Endogenous peptides in mouse cerebellum (1 to 213 of 640)

Naturally occurring peptides were extracted from mouse cerebellum without trypsin digestion and identified by mass spectrometry. Neurons package neuropeptide precursors and granins into secretory vesicles, where prohormone convertases cut them into smaller active peptides. The sample is part of a survey of organs and plasma.

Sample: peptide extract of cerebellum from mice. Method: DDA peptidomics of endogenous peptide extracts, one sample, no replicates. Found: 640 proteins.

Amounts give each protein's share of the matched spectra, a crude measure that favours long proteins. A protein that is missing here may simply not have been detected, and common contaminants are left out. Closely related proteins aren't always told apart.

rank	gene	protein_name	share (%)
1	Chgb	Secretogranin-1	3.5
2	Pcsk1n	ProSAAS	2
3	H2ac4	Histone H2A type 1-B	1.5
4	Scg2	Secretogranin-2	1.5
5	Mbp	Myelin basic protein	1.2
6	Penk	Proenkephalin-A	1
7	Hba-a1	Alpha globin 1	0.95
8	Gapdh	Glyceraldehyde-3-phosphate dehydrogenase	0.88
9	Cnp	2',3'-cyclic-nucleotide 3'-phosphodiesterase	0.83
10	Cbln1	Cerebellin-1	0.8
11	Itpr1	Inositol 1,4,5-trisphosphate-gated calcium channel ITPR1	0.8
12	Cplx1	Complexin-1	0.78
13	Hist2h2aa1	Histone H2A type 2-A	0.74
14	Vgf	Neurosecretory protein VGF	0.72
15	Mdh2	Malate dehydrogenase, mitochondrial	0.72
16	Atp5po	ATP synthase peripheral stalk subunit OSCP, mitochondrial	0.72
17	Scg3	Secretogranin-3	0.66
18	Hbb-bs	Beta-globin	0.66
19	Ckb	Creatine kinase B-type	0.65
20	Cox7c	Cytochrome c oxidase subunit 7C, mitochondrial	0.65
21	Atp5pf	ATP synthase peripheral stalk subunit F6, mitochondrial	0.59
22	Chga	Chromogranin-A	0.58
23	H2bc9	Histone H2B type 1-H	0.55
24	Cck	Cholecystokinin	0.54
25	Atp5f1b	ATP synthase F(1) complex catalytic subunit beta, mitochondrial	0.48
26	Gls	Glutaminase kidney isoform, mitochondrial	0.48
27	Mapt	Microtubule-associated protein tau	0.48
28	Tmsb4x	Thymosin beta-4	0.47
29	Vim	Vimentin	0.45
30	Dbi	Acyl-CoA-binding protein	0.45
31	Cox6a1	Cytochrome c oxidase subunit 6A1, mitochondrial	0.44
32	Glul	Glutamine synthetase	0.44
33	Rpl6	Large ribosomal subunit protein eL6	0.43
34	H4c1	Histone H4	0.43
35	Atp5f1a	ATP synthase F(1) complex subunit alpha, mitochondrial	0.4
36	Gstm1	Glutathione S-transferase Mu 1	0.4
37	Cartpt	Cocaine- and amphetamine-regulated transcript protein	0.37
38	H2ax	Histone H2AX	0.37
39	Pmch	Pro-MCH	0.36
40	Cltc	Clathrin heavy chain 1	0.36
41	Chchd10	Coiled-coil-helix-coiled-coil-helix domain containing 10	0.36
42	Tkt	Transketolase	0.36
43	Map4	Microtubule-associated protein 4	0.34
44	Slc25a22	Mitochondrial glutamate carrier 1	0.34
45	Crh	Corticoliberin	0.33
46	Cox5b	Cytochrome c oxidase subunit 5B, mitochondrial	0.33
47	Btbd17	BTB/POZ domain-containing protein 17	0.33
48	Aldoa	Fructose-bisphosphate aldolase A	0.33
49	Pkm	Pyruvate kinase PKM	0.33
50	Ndufa12	NADH dehydrogenase [ubiquinone] 1 alpha subcomplex subunit 12	0.33
51	Cplx2	Complexin-2	0.33
52	Pomc	Pro-opiomelanocortin	0.32
53	Vdac1	Non-selective voltage-gated ion channel VDAC1	0.32
54	Dync1h1	Cytoplasmic dynein 1 heavy chain 1	0.3
55	Fga	Fibrinogen alpha chain	0.3
56	Ndufv3	NADH dehydrogenase [ubiquinone] flavoprotein 3, mitochondrial	0.3
57	Nefl	Neurofilament light polypeptide	0.3
58	Arpc3	Actin-related protein 2/3 complex subunit 3	0.3
59	Aco2	Aconitate hydratase, mitochondrial	0.29
60	Tac1	Protachykinin-1	0.29
61	Nipsnap1	Protein NipSnap homolog 1	0.29
62	Hspe1	10 kDa heat shock protein, mitochondrial	0.29
63	Tubb5	Tubulin beta-5 chain	0.28
64	Sst	Somatostatin	0.28
65	Slc1a3	Excitatory amino acid transporter 1	0.26
66	Uqcr10	Cytochrome b-c1 complex subunit 9	0.26
67	Idh3g	Isocitrate dehydrogenase [NAD] subunit gamma 1, mitochondrial	0.26
68	Uqcrb	Cytochrome b-c1 complex subunit 7	0.26
69	Cyc1	Cytochrome c1, heme protein, mitochondrial	0.26
70	Cox6c	Cytochrome c oxidase subunit 6C	0.26
71	Kgd4	Alpha-ketoglutarate dehydrogenase component 4	0.25
72	Ndufs5	NADH dehydrogenase [ubiquinone] iron-sulfur protein 5	0.25
73	Atp6v1g2	V-type proton ATPase subunit G 2	0.25
74	Tuba1b	Tubulin alpha-1B chain	0.25
75	Stxbp1	Syntaxin-binding protein 1	0.25
76	Pcsk2	Neuroendocrine convertase 2	0.23
77	Napb	Beta-soluble NSF attachment protein	0.23
78	Dpysl2	Dihydropyrimidinase-related protein 2	0.23
79	Uchl1	Ubiquitin carboxyl-terminal hydrolase isozyme L1	0.23
80	Pcp2	Purkinje cell protein 2	0.23
81	Rpl31	Large ribosomal subunit protein eL31	0.23
82	Tmsb10	Thymosin beta-10	0.23
83	Gnpda2	Glucosamine-6-phosphate deaminase 2	0.23
84	Serpine2	Glia-derived nexin	0.23
85	Cox7a2	Cytochrome c oxidase subunit 7A2, mitochondrial	0.22
86	Cbln4	Cerebellin-4	0.22
87	Pcmt1	Protein-L-isoaspartate(D-aspartate) O-methyltransferase	0.22
88	Ensa	Alpha-endosulfine	0.22
89	Ak4	Adenylate kinase 4, mitochondrial	0.22
90	Tagln3	Transgelin-3	0.22
91	Atp5if1	ATPase inhibitor, mitochondrial	0.22
92	Wdr7	WD repeat-containing protein 7	0.22
93	Smdt1	Essential MCU regulator, mitochondrial	0.22
94	Ndufa4	Cytochrome c oxidase subunit NDUFA4	0.21
95	Bcas1	Breast carcinoma-amplified sequence 1 homolog	0.21
96	Crmp1	Dihydropyrimidinase-related protein 1	0.21
97	Map6	Microtubule-associated protein 6	0.21
98	Ap3b2	AP-3 complex subunit beta-2	0.21
99	Fam107b	Protein FAM107B	0.21
100	Caskin1	Caskin-1	0.21
101	Gnb1	Guanine nucleotide-binding protein G(I)/G(S)/G(T) subunit beta-1	0.21
102	Bin1	Myc box-dependent-interacting protein 1	0.21
103	Cox7b	Cytochrome c oxidase subunit 7B, mitochondrial	0.21
104	Rps19	Small ribosomal subunit protein eS19	0.19
105	Alad	Delta-aminolevulinic acid dehydratase	0.19
106	Napg	Gamma-soluble NSF attachment protein	0.19
107	Scg5	Neuroendocrine protein 7B2	0.19
108	Snrpd2	Small nuclear ribonucleoprotein Sm D2	0.19
109	Cltb	Clathrin light chain B	0.19
110	Grhpr	Glyoxylate reductase/hydroxypyruvate reductase	0.19
111	Ndufa6	NADH dehydrogenase [ubiquinone] 1 alpha subcomplex subunit 6	0.19
112	Pgk1	Phosphoglycerate kinase 1	0.18
113	Acly	ATP-citrate synthase	0.18
114	Uqcrfs1	Cytochrome b-c1 complex subunit Rieske, mitochondrial	0.18
115	Cs	Citrate synthase, mitochondrial	0.18
116	Rpl38	Large ribosomal subunit protein eL38	0.18
117	Rpl13a	Large ribosomal subunit protein uL13	0.18
118	Adcyap1	Pituitary adenylate cyclase-activating polypeptide	0.18
119	Cycs	Cytochrome c, somatic	0.18
120	Slc25a5	ADP/ATP translocase 2	0.18
121	Uqcr11	Cytochrome b-c1 complex subunit 10	0.18
122	Map2	Microtubule-associated protein 2	0.18
123	Dnajc5	DnaJ homolog subfamily C member 5	0.18
124	Tpp1	Tripeptidyl-peptidase 1	0.18
125	Pafah1b3	Platelet-activating factor acetylhydrolase IB subunit alpha1	0.18
126	Got2	Aspartate aminotransferase, mitochondrial	0.18
127	Letm1	Mitochondrial proton/calcium exchanger protein	0.18
128	Tppp	Tubulin polymerization-promoting protein	0.17
129	Dlst	Dihydrolipoyllysine-residue succinyltransferase component of 2-oxoglutarate dehydrogenase complex, mitochondrial	0.17
130	Ndufa9	NADH dehydrogenase [ubiquinone] 1 alpha subcomplex subunit 9, mitochondrial	0.17
131	Rps10	Small ribosomal subunit protein eS10	0.17
132	Ndufa11	NADH dehydrogenase [ubiquinone] 1 alpha subcomplex subunit 11	0.17
133	Gng5	Guanine nucleotide-binding protein G(I)/G(S)/G(O) subunit gamma-5	0.17
134	Hadhb	Trifunctional enzyme subunit beta, mitochondrial	0.17
135	Ank2	Ankyrin-2	0.17
136	Hnrnpu	Heterogeneous nuclear ribonucleoprotein U	0.17
137	Cbln3	Cerebellin-3	0.17
138	Cfl1	Cofilin-1	0.17
139	Ftl1	Ferritin light chain 1	0.17
140	Pak2	Serine/threonine-protein kinase PAK 2	0.17
141	Rps20	Small ribosomal subunit protein uS10	0.17
142	Ldhb	L-lactate dehydrogenase B chain	0.17
143	Sncb	Beta-synuclein	0.17
144	Bdh1	D-beta-hydroxybutyrate dehydrogenase, mitochondrial	0.17
145	Sorl1	Sortilin-related receptor	0.15
146	Tceal3	Transcription elongation factor A protein-like 3	0.15
147	Syn1	Synapsin-1	0.15
148	Ppt1	Palmitoyl-protein thioesterase 1	0.15
149	Ykt6	Synaptobrevin homolog YKT6	0.15
150	Clasp2	CLIP-associating protein 2	0.15
151	G3bp1	Ras GTPase-activating protein-binding protein 1	0.15
152	Atp1a3	Sodium/potassium-transporting ATPase subunit alpha-3	0.15
153	Cldn11	Claudin-11	0.15
154	H2aj	Histone H2A.J	0.15
155	Rpl10a	Large ribosomal subunit protein uL1	0.15
156	Pgam1	Phosphoglycerate mutase 1	0.15
157	Cend1	Cell cycle exit and neuronal differentiation protein 1	0.15
158	Dao	D-amino-acid oxidase	0.15
159	Ppp1r9b	Neurabin-2	0.15
160	Ube2v2	Ubiquitin-conjugating enzyme E2 variant 2	0.15
161	Calm1	Calmodulin-1	0.15
162	Erp29	Endoplasmic reticulum resident protein 29	0.15
163	Poldip3	Polymerase delta-interacting protein 3	0.15
164	App	Amyloid-beta precursor protein	0.14
165	Pcsk1	Neuroendocrine convertase 1	0.14
166	Sv2a	Synaptic vesicle glycoprotein 2A	0.14
167	Nsf	Vesicle-fusing ATPase	0.14
168	Snap25	Synaptosomal-associated protein 25	0.14
169	Dnm1	Dynamin-1	0.14
170	Ppp3ca	Protein phosphatase 3 catalytic subunit alpha	0.14
171	Ctsd	Cathepsin D	0.14
172	Atp5f1e	ATP synthase F(1) complex subunit epsilon, mitochondrial	0.14
173	Acta1	Actin, alpha skeletal muscle	0.14
174	Immt	MICOS complex subunit Mic60	0.14
175	Mtarc2	Mitochondrial amidoxime reducing component 2	0.14
176	Slc17a7	Vesicular glutamate transporter 1	0.14
177	Hspa5	Endoplasmic reticulum chaperone BiP	0.14
178	Nefm	Neurofilament medium polypeptide	0.14
179	Cbln2	Cerebellin-2	0.14
180	Lyrm9	LYR motif-containing protein 9	0.14
181	Csrp1	Cysteine and glycine-rich protein 1	0.12
182	Hsd17b4	Peroxisomal multifunctional enzyme type 2	0.12
183	Suclg1	Succinate--CoA ligase [ADP/GDP-forming] subunit alpha, mitochondrial	0.12
184	Dars1	Aspartate--tRNA ligase, cytoplasmic	0.12
185	Gstp1	Glutathione S-transferase P 1	0.12
186	Rnps1	RNA-binding protein with serine-rich domain 1	0.12
187	Ndufb8	NADH dehydrogenase [ubiquinone] 1 beta subcomplex subunit 8, mitochondrial	0.12
188	Ccdc92	Coiled-coil domain-containing protein 92	0.12
189	Atox1	Copper transport protein ATOX1	0.12
190	Rpl27	Large ribosomal subunit protein eL27	0.12
191	Atp6v1h	V-type proton ATPase subunit H	0.12
192	Ncan	Neurocan core protein	0.12
193	Pdyn	Proenkephalin-B	0.12
194	Sdhaf4	Succinate dehydrogenase assembly factor 4, mitochondrial	0.12
195	Gpi	Glucose-6-phosphate isomerase	0.12
196	Ap2a2	AP-2 complex subunit alpha-2	0.12
197	Pfkm	ATP-dependent 6-phosphofructokinase, muscle type	0.12
198	Zwint	Outer kinetochore KNL1 complex subunit ZWINT	0.12
199	Acp2	Lysosomal acid phosphatase	0.12
200	H1-3	Histone H1.3	0.12
201	Cox4i1	Cytochrome c oxidase subunit 4 isoform 1, mitochondrial	0.12
202	Scpep1	Retinoid-inducible serine carboxypeptidase	0.12
203	Inpp1	Inositol polyphosphate 1-phosphatase	0.12
204	Shank1	SH3 and multiple ankyrin repeat domains protein 1	0.12
205	Ank1	Ankyrin-1	0.11
206	Nefh	Neurofilament heavy polypeptide	0.11
207	Csnk2b	Casein kinase II subunit beta	0.11
208	Rab6a	Ras-related protein Rab-6A	0.11
209	Ndufv1	NADH dehydrogenase [ubiquinone] flavoprotein 1, mitochondrial	0.11
210	Tpi1	Triosephosphate isomerase	0.11
211	Maob	Amine oxidase [flavin-containing] B	0.11
212	Tmsb15l	Thymosin beta 15b like	0.11
213	Pygm	Glycogen phosphorylase, muscle form	0.11

Granins and neuropeptide precursors (Chgb, Scg2, Pcsk1n, Penk) lead the list alongside cerebellin-1, which is made by cerebellar granule cells. Myelin proteins (Mbp, Cnp) and the Purkinje cell calcium channel Itpr1 are also present. Precursors usually associated with other brain regions, such as Pmch and Crh, may come from afferent fibres or from adjacent tissue included in the dissection.